# C47E8.4 Protein FAM50 homolog, Caenorhabditis elegans

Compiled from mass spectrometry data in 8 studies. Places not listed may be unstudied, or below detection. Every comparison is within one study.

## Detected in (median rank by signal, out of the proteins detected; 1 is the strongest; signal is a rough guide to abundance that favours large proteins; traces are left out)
L4 larva: no. 2700 of 6000 (1 study)
young adult: no. 2600 of 5400 (1 study)
whole body: no. 2900 of 5200 (3 studies, 2900 to 3500)
whole organism: no. 2900 of 4500 (2 studies, 2500 to 3300)

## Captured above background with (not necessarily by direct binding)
DAF-16::TurboID pull-down in daf-2(e1370) vs control line pull-down — streptavidin pull-downs of biotinylated proteins from whole Caenorhabditis elegans animals — 30× (n=3)